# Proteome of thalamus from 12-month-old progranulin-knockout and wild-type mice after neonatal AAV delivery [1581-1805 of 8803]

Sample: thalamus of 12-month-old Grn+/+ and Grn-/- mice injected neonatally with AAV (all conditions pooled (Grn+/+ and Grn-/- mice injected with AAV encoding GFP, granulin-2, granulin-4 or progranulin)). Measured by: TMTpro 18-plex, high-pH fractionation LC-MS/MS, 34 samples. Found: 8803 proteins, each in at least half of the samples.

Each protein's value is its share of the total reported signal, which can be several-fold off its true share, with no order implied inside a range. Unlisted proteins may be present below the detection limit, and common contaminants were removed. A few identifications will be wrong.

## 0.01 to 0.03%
Abhd16a [Q9Z1Q2]
Acsl3 [Q9CZW4]
Acss1 [Q99NB1]
Acss2 [A2AQN4]
Ado [Q6PDY2]
Adprh [P54923]
Ago2 [Q8CJG0]
Aifm3 [Q3TY86]
Ampd3 [A0A1L1SRX2]
Apba1 [B2RUJ5]
Apeh [A0A0R4J107]
Apmap [Q9D7N9]
Arhgef11 [Q68FM7]
Arvcf [P98203]
Aspa [Q8R3P0]
Astn1 [Q61137]
Atcay [Q8BHE3]
Atp13a1 [Q9EPE9]
Atpaf1 [Q811I0]
Avl9 [Q80U56]
Bag6 [Q9Z1R2]
Bclaf1 [Q8K019]
Bltp1 [A2AAE1]
C2cd2l [Q80X80]
Cacnb1 [Q8R3Z5]
Cadm1 [E0CY16]
Calu [O35887]
Camkk2 [Q8C078]
Capn5 [O08688]
Cbarp [Q66L44]
Cc2d1a [Q8K1A6]
Ccdc177 [Q3UHB8]
Ccdc22 [Q9JIG7]
Cdkl5 [A0A0G2JGW6]
Cdv3 [Q4VAA2]
Chordc1 [Q9D1P4]
Clcn3 [Q8K4W8]
Cntnap4 [D3YWB9]
Copg2 [Q9QXK3]
Cops6 [O88545]
Cpt2 [P52825]
Crk [Q64010]
Crkl [P47941]
Cryz [P47199]
Csnk1e [Q9JMK2]
Csnk2b [P67871]
Cst3 [Q3U5K7]
Cul4a [Q3TCH7]
Daam2 [Q80U19]
Dcps [Q9DAR7]
Ddx46 [Q569Z5]
Dgki [D3YWQ0]
Dnajb1 [Q9QYJ3]
Dnajb2 [Q9QYI5]
Dnajc3 [Q91YW3]
Dnajc7 [Q3UL32]
Dock4 [P59764]
Ehbp1 [Q69ZW3]
Eif2s3x [Q3UIJ2]
Eif3d [O70194]
Eif3e [P60229]
Eif3g [Q9Z1D1]
Eif5b [Q05D44]
Elavl1 [Q8BM84]
Enpp6 [Q8BGN3]
Ensa [P60840]
Ephb2 [P54763]
Erp29 [P57759]
Esd [Q9R0P3]
Etf1 [Q3TL10]
Evi5l [H3BKQ3]
Exoc6b [A6H5Z3]
Exog [Q8C163]
Fam131b [E9Q8P8]
Fam136a [Q9CR98]
Farsa [Q8C0C7]
Fdps [Q3US29]
Fkbp8 [O35465]
Gas7 [B1ATI9]
Gcc2 [Q8CHG3]
Gmfb [A7VJ98]
Gnai1 [B2RSH2]
Gng3 [P63216]
Gnpda1 [O88958]
Gpm6b [A2AEG3]
Gria3 [B0QZW1]
Hacd3 [Q8K2C9]
Hcfc1 [Q61191]
Hecw2 [Q6I6G8]
Herc1 [E9PZP8]
Hibadh [Q99L13]
Hint1 [P70349]
Hip1 [Q8VD75]
Hmgb1 [P63158]
Hmgcl [P38060]
Hnmt [Q91VF2]
Hnrnpab [Q99020]
Hsd17b10 [Q99N15]
Hycc2 [Q8C729]
Impdh2 [Q3U9N8]
Inpp5f [Q8CDA1]
Ipo9 [E9QKZ2]
Iqgap1 [Q9JKF1]
Iqsec2 [E9QAD8]
Iqsec3 [Q3TES0]
Kcnq2 [B7ZBV9]
Kidins220 [A0A1Y7VMH7]
Kif3a [P28741]
Kif5a [P33175]
Ksr1 [Q61097]
Lactb [Q9EP89]
Lancl1 [O89112]
Lnpk [Q7TQ95]
Lrpap1 [P55302]
Lrrc57 [Q8JZX5]
Magi1 [Q6RHR9]
Mapk3 [Q63844]
Mapre1 [Q61166]
Mark2 [A0A0R4J227]
Mgll [E9Q3B9]
Micu1 [Q8VCX5]
Micu3 [Q9CTY5]
Mlec [Q6ZQI3]
Mpc2 [Q9D023]
Mtch2 [A2AFW6]
Mtmr1 [Q9Z2C4]
Mtx2 [O88441]
Nadk2 [Q8C5H8]
Nap1l4 [B7ZNL2]
Nceh1 [Q8BLF1]
Ndel1 [Q9ERR1]
Ndrg3 [Q9QYF9]
Ndufa5 [Q9CPP6]
Ndufb3 [Q9D6H6]
Ndufb4 [Q9CQC7]
Ndufb5 [Q8BU20]
Ndufb6 [Q3UIU2]
Ndufc2 [Q9CQ54]
Necab1 [Q8BG18]
Nid1 [P10493]
Nisch [Q80TM9]
Nmt1 [O70310]
Nrdc [Q8BHG1]
Nudcd3 [Q8R1N4]
Nup205 [B9EJ54]
Osbpl6 [Q5DTM2]
Pank4 [Q80YV4]
Parp1 [Q3U868]
Pcsk1n [Q9QXV0]
Pcyox1 [Q9CQF9]
Pdap1 [Q3UHX2]
Pdpk1 [Q8K3L3]
Plekha5 [E9Q6H8]
Plin4 [A0A571BEC9]
Ppp1cb [P62141]
Prodh [Q9WU79]
Psmb6 [Q60692]
Psmd14 [O35593]
Psmd4 [O35226]
Psmd5 [Q8BJY1]
Psmd8 [Q99JB5]
Ptbp2 [Q91Z31]
Ptges2 [Q8BWM0]
Puf60 [Q3UEB3]
Rab39b [Q8BHC1]
Rab3c [Q3TU26]
Rab5a [Q9CQD1]
Rad23a [P54726]
Rad23b [P54728]
Rap1gap2 [A0A571BED8]
Raph1 [F2Z3U3]
Rdh14 [Q9ERI6]
Reep5 [G3X8R0]
Reps1 [O54916]
Rmdn3 [Q3UJU9]
Ro60 [Q8R562]
Rpl12 [P35979]
Rpl23 [P62830]
Rpl32 [P62911]
Rpl8 [P62918]
Ruvbl2 [Q3UXP2]
S100a1 [Q91V77]
Sar1a [Q99JZ4]
Sardh [Q3TQD9]
Sart3 [Q9JLI8]
Sash1 [F8VQK5]
Scfd1 [Q8BRF7]
Scg3 [P47867]
Scn2b [Q56A07]
Sec13 [Q9D1M0]
Sec14l2 [Q99J08]
Sec22b [O08547]
Selenbp1 [P17563]
Sf3a1 [Q8K4Z5]
Sh3kbp1 [Q8R550]
Slc24a2 [Q8BUN9]
Slc25a27 [Q9D6D0]
Slc4a8 [Q8JZR6]
Slc6a9 [P28571]
Smarca5 [Q91ZW3]
Smc3 [Q9CW03]
Snrnp70 [Q62376]
Snx12 [Q3TGS7]
Sort1 [Q6PHU5]
Sri [Q6P069]
Srp54 [P14576]
Srsf4 [Q542V3]
Stk39 [Q9Z1W9]
Syngr3 [Q8R191]
Tanc1 [E9QAF9]
Tbc1d10b [Q8BHL3]
Tom1 [O88746]
Tp53bp1 [P70399]
Tprg1l [Q9DBS2]
Traf3 [Q3UHM2]
Tsc1 [Q9EP53]
Uap1l1 [Q3TW96]
Ubap2l [Q80X50]
Uchl3 [Q9JKB1]
Usp47 [A0A1L1SV73]
Vps33b [P59016]
Vps41 [Q5KU39]
Wbp2 [P97765]
Wfs1 [P56695]
Zzef1 [A0A140LJ04]